TaGlb2b – Endo-beta-1,3-glucanase in Triticum aestivum [Q1ERG1]

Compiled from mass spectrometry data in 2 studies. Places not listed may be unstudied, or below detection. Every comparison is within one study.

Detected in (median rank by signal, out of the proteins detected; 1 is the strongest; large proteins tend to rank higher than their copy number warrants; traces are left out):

leaf | #1300 of 4100 (1 study)

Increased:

leaf apoplastic fluid of bread wheat (Triticum aestivum) seedlings | leaf rust (P. triticina race-1, 5 d) vs mock, in susceptible Thatcher | 15× (n=3)
leaf apoplastic fluid of bread wheat (Triticum aestivum) seedlings | leaf rust (P. triticina race-1, 5 d) vs mock, in resistant ThatcherLr1 | 26× (n=3)